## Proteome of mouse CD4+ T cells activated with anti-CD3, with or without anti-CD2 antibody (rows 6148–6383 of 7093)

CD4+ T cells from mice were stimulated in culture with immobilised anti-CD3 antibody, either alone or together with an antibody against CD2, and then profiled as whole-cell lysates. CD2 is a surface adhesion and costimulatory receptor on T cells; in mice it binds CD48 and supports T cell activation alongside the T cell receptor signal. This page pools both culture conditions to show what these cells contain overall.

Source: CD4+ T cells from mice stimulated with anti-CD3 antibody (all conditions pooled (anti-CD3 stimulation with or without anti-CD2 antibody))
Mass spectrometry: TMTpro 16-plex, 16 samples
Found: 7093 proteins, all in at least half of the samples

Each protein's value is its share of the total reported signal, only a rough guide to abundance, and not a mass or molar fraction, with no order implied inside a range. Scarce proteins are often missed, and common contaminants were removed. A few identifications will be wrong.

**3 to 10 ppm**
Symbol,Description
4930522L14Rik,RIKEN cDNA 4930522L14 gene
A630001G21Rik,RIKEN cDNA A630001G21 gene
Abcg1,ATP-binding cassette sub-family G member 1
Abhd2,Monoacylglycerol lipase ABHD2
Acad11,Acyl-CoA dehydrogenase family member 11
Acad12,"Acyl-Coenzyme A dehydrogenase family, member 12"
Aff4,AF4/FMR2 family member 4
Agfg2,Arf-GAP domain and FG repeat-containing protein 2
Ankib1,Ankyrin repeat and IBR domain-containing protein 1
Ap1s2,AP-1 complex subunit sigma-2
Ap5m1,AP-5 complex subunit mu-1
Ar,Androgen receptor
Arfip2,Arfaptin-2
Arhgap5,Rho GTPase-activating protein 5
Arhgef11,Rho guanine nucleotide exchange factor 11
Atp6ap2,Renin receptor
Atpsckmt,ATP synthase subunit C lysine N-methyltransferase
Azi2,5-azacytidine-induced protein 2
B3galnt2,"UDP-GalNAc:beta-1,3-N-acetylgalactosaminyltransferase 2"
B3galt6,"Beta-1,3-galactosyltransferase 6"
B3glct,"Beta-1,3-glucosyltransferase"
B3GNT2,"N-acetyllactosaminide beta-1,3-N-acetylglucosaminyltransferase 2"
Bach1,Transcription regulator protein BACH1
Bahd1,Bromo adjacent homology domain-containing 1 protein
Baz2b,Bromodomain adjacent to zinc finger domain protein 2B
Blnk,B-cell linker protein
Bnip2,BCL2/adenovirus E1B 19 kDa protein-interacting protein 2
Bod1,Biorientation of chromosomes in cell division protein 1
Bola1,BolA-like protein 1
Brca2,Breast cancer type 2 susceptibility protein homolog
Btbd9,BTB/POZ domain-containing protein 9
C3,Complement C3
Cavin2,Caveolae-associated protein 2
Cbfa2t2,Protein CBFA2T2
Cbx2,Chromobox protein homolog 2
Ccdc61,Centrosomal protein CCDC61
Ccdc92,Coiled-coil domain-containing protein 92
Ccnc,Cyclin-C
Cd27,CD27 antigen
Cdca3,Cell division cycle-associated protein 3
Cdk10,Cyclin-dependent kinase 10
Cdt1,DNA replication factor Cdt1
Cep290,Centrosomal protein of 290 kDa
Cfap298,Cilia- and flagella-associated protein 298
Chd7,Chromodomain-helicase-DNA-binding protein 7
Ciao2a,Cytosolic iron-sulfur assembly component 2A
Clec16a,Protein CLEC16A
Clk2,Dual specificity protein kinase CLK2
Cmtm6,CKLF-like MARVEL transmembrane domain-containing protein 6
Cnnm4,Metal transporter CNNM4
Coa8,Cytochrome c oxidase assembly factor 8
Cop1,E3 ubiquitin-protein ligase COP1
Coq3,"Ubiquinone biosynthesis O-methyltransferase, mitochondrial"
Cpap,Centrosomal P4.1-associated protein
Crtam,Cytotoxic and regulatory T-cell molecule
Cubn,Cubilin
Cxcr3,C-X-C chemokine receptor type 3
Cyb5r4,Cytochrome b5 reductase 4
Cyp4f13,Cytochrome P450 CYP4F13
Dcaf15,DDB1- and CUL4-associated factor 15
Dhrsx,Polyprenol dehydrogenase
Dna2,DNA replication ATP-dependent helicase/nuclease DNA2
Dnah1,Dynein axonemal heavy chain 1
Dnajc14,DnaJ homolog subfamily C member 14
Dnmbp,Dynamin-binding protein
Dnmt3b,DNA (cytosine-5)-methyltransferase 3B
Dnph1,5-hydroxymethyl-dUMP N-hydrolase
DSCC1,Sister chromatid cohesion protein DCC1
Dsg4,Desmoglein-4
Dtl,Denticleless protein homolog
Ear1/Ear2,Eosinophil cationic protein 1
Ebag9,Receptor-binding cancer antigen expressed on SiSo cells
Echdc3,"Enoyl-CoA hydratase domain-containing protein 3, mitochondrial"
Edem1,ER degradation-enhancing alpha-mannosidase-like protein 1
Egr1,Early growth response protein 1
Ercc1,DNA excision repair protein ERCC-1
Erf,ETS domain-containing transcription factor ERF
Etfbkmt,Electron transfer flavoprotein beta subunit lysine methyltransferase
F830016B08Rik,Interferon-gamma-inducible GTPase Ifgga4 protein
Fgr,Tyrosine-protein kinase Fgr
Flcn,Folliculin
Galnt3,Polypeptide N-acetylgalactosaminyltransferase 3
Gins1,DNA replication complex GINS protein PSF1
Gpn3,GPN-loop GTPase 3
Gpr68,G-protein coupled receptor 68
Hcfc2,Host cell factor 2
Hmox1,Heme oxygenase 1
Ift25,Intraflagellar transport protein 25 homolog
Il1rap,Interleukin-1 receptor accessory protein
Il5ra,Interleukin-5 receptor subunit alpha
Ing2,Inhibitor of growth protein 2
Iqgap3,IQ motif containing GTPase activating protein 3
Ireb2,Iron-responsive element-binding protein 2
Itgad,Integrin alpha-D
Jmjd7,Bifunctional peptidase and (3S)-lysyl hydroxylase Jmjd7
Jmy,Junction-mediating and -regulatory protein
Josd2,Josephin-2
Kctd14,Potassium channel tetramerisation domain containing 14
Kdm6b,Lysine-specific demethylase 6B
Kif14,Kinesin-like protein KIF14
Klf16,Krueppel-like factor 16
Knstrn,Small kinetochore-associated protein
Krt7,"Keratin, type II cytoskeletal 7"
L3mbtl1,Lethal(3)malignant brain tumor-like protein 1
Ldlr,Low-density lipoprotein receptor
Leng1,Leukocyte receptor cluster member 1 homolog
Lmbrd1,Lysosomal cobalamin transport escort protein LMBD1
Lpcat2,Lysophosphatidylcholine acyltransferase 2
Lrrc14,Leucine-rich repeat-containing protein 14
Lrrk1,Leucine-rich repeat serine/threonine-protein kinase 1
Ltbp4,Latent-transforming growth factor beta-binding protein 4
Mafg,Transcription factor MafG
Map3k1,Mitogen-activated protein kinase kinase kinase 1
Map3k7,Mitogen-activated protein kinase kinase kinase 7
Mapda,N6-Methyl-AMP deaminase
Med10,Mediator of RNA polymerase II transcription subunit 10
Mex3d,RNA-binding protein MEX3D
Mfsd5,Molybdate-anion transporter
Mis12,Protein MIS12 homolog
Mkrn1,E3 ubiquitin-protein ligase makorin-1
Mocs2,Molybdopterin synthase sulfur carrier subunit
Mppe1,Metallophosphoesterase 1
Mrs2,"Magnesium transporter MRS2 homolog, mitochondrial"
Mtbp,Mdm2-binding protein
Mtrr,Methionine synthase reductase
Myadm,Myeloid-associated differentiation marker
Myof,Myoferlin
Nagpa,N-acetylglucosamine-1-phosphodiester alpha-N-acetylglucosaminidase
Natd1,Protein NATD1
Ncoa1,Nuclear receptor coactivator 1
Ncoa4,Nuclear receptor coactivator 4
Neurl4,Neuralized-like protein 4
Nhlrc3,NHL repeat-containing protein 3
Nmnat3,Nicotinamide/nicotinic acid mononucleotide adenylyltransferase 3
Npl,N-acetylneuraminate lyase
Nrp1,Neuropilin-1
Nsg2,Neuronal vesicle trafficking-associated protein 2
Ntaq1,Protein N-terminal glutamine amidohydrolase
Nudt18,8-oxo-dGDP phosphatase NUDT18
Nxpe3,"Family with sequence similarity 55, member C"
Orai1,Calcium release-activated calcium channel protein 1
Paip2b,Polyadenylate-binding protein-interacting protein 2B
Pde4dip,Myomegalin
Pdia5,Protein disulfide-isomerase A5
Phactr2,Phosphatase and actin regulator
Phf12,PHD finger protein 12
Pias2,E3 SUMO-protein ligase PIAS2
Plcb3,"1-phosphatidylinositol 4,5-bisphosphate phosphodiesterase beta-3"
Pmfbp1,Polyamine-modulated factor 1-binding protein 1
Poglut2,Protein O-glucosyltransferase 2
Polr3d,DNA-directed RNA polymerase III subunit RPC4
Polr3k,DNA-directed RNA polymerase III subunit RPC10
Ppp2r3c,Serine/threonine-protein phosphatase 2A regulatory subunit B'' subunit gamma
Prepl,Prolyl endopeptidase-like
Psmg4,Proteasome assembly chaperone 4
Ptgr1,Prostaglandin reductase 1
Pyroxd1,Pyridine nucleotide-disulfide oxidoreductase domain-containing protein 1
Q5EBG8,Uncharacterized protein C1orf50 homolog
Q9CR55,UPF0547 protein C16orf87 homolog
Rab3ip,Rab-3A-interacting protein
Rbfa,"Putative ribosome-binding factor A, mitochondrial"
Rbm12b1,RNA-binding protein 12B-A
Rbm4b,RNA-binding protein 4B
Rcbtb1,RCC1 and BTB domain-containing protein 1
Rdh12,Retinol dehydrogenase 12
Recql4,ATP-dependent DNA helicase Q4
Rhbdf2,Inactive rhomboid protein 2
Ripor1,Rho family-interacting cell polarization regulator 1
Rit1,GTP-binding protein Rit1
Rnf138,E3 ubiquitin-protein ligase RNF138
Rnf170,E3 ubiquitin-protein ligase RNF170
S100a1,Protein S100-A1
Scml4,Sex comb on midleg-like protein 4
Selenow,Selenoprotein W
Septin8,Septin-8
Sirt6,NAD-dependent protein deacylase sirtuin-6
Slc15a4,Solute carrier family 15 member 4
Slc23a2,Solute carrier family 23 member 2
Slc25a16,Solute carrier family 25 member 16
Slc25a51,Mitochondrial nicotinamide adenine dinucleotide transporter SLC25A51
Slc30a9,"Proton-coupled zinc antiporter SLC30A9, mitochondrial"
Slc37a1,Glucose-6-phosphate exchanger SLC37A1
Slc37a2,Glucose-6-phosphate exchanger SLC37A2
Slc7a6,Y+L amino acid transporter 2
Slfn8,Schlafen family member 8
Smad3,Mothers against decapentaplegic homolog 3
Smn1,Survival motor neuron protein
Smyd4,Protein-lysine N-methyltransferase SMYD4
Snrk,SNF-related serine/threonine-protein kinase
Spindoc,Spindlin interactor and repressor of chromatin-binding protein
Srebf2,Sterol regulatory element-binding protein 2
Ssh3,Protein phosphatase Slingshot homolog 3
St6gal1,"Beta-galactoside alpha-2,6-sialyltransferase 1"
Sugp2,SURP and G-patch domain-containing protein 2
Synpo,Synaptopodin
Tango6,Transport and Golgi organization protein 6 homolog
Tbc1d25,TBC1 domain family member 25
Tdrkh,Tudor and KH domain-containing protein
Tent2,Poly(A) RNA polymerase GLD2
Tfb2m,"Dimethyladenosine transferase 2, mitochondrial"
Tgfbrap1,Transforming growth factor-beta receptor-associated protein 1
Thap11,THAP domain-containing protein 11
Tigar,"Fructose-2,6-bisphosphatase TIGAR"
Tigd2,Tigger transposable element-derived protein 2
Tmem259,Membralin
Tmem70,"Transmembrane protein 70, mitochondrial"
Tmem71,Transmembrane protein 71
Tmem9,Proton-transporting V-type ATPase complex assembly regulator TMEM9
Tnfsf8,Tumor necrosis factor ligand superfamily member 8
Tor2a,Torsin-2A
Trim11,E3 ubiquitin-protein ligase TRIM11
Trnau1ap,tRNA selenocysteine 1-associated protein 1
Tsen2,tRNA-splicing endonuclease subunit Sen2
Ttc17,Tetratricopeptide repeat protein 17
Ttyh3,Protein tweety homolog 3
Txnrd3,Thioredoxin reductase 3
Ube2j2,Ubiquitin-conjugating enzyme E2 J2
Uqcc1,Ubiquinol-cytochrome c reductase complex assembly factor 1
Uqcc4,Ubiquinol-cytochrome c reductase complex assembly factor 4
Usp37,Ubiquitin carboxyl-terminal hydrolase 37
Vgll4,Transcription cofactor vestigial-like protein 4
Vmp1,Vacuole membrane protein 1
Wdr62,WD repeat-containing protein 62
Wee1,Wee1-like protein kinase
Whr1,Winged helix repair factor 1
Xaf1,XIAP-associated factor 1
Zbtb20,Zinc finger and BTB domain-containing protein 20
Zfp266,Zinc finger protein 266
Zfp955a,"Zinc finger protein 422, related sequence 1"
Zmat3,Zinc finger matrin-type protein 3
Znf260,Zinc finger protein 260
Znf277,Zinc finger protein 277
Znf451,E3 SUMO-protein ligase ZNF451
Znf771,Zinc finger protein 771
Znrf2,E3 ubiquitin-protein ligase ZNRF2
Zrsr2-ps1,U2 small nuclear ribonucleoprotein auxiliary factor 35 kDa subunit-related protein 2-like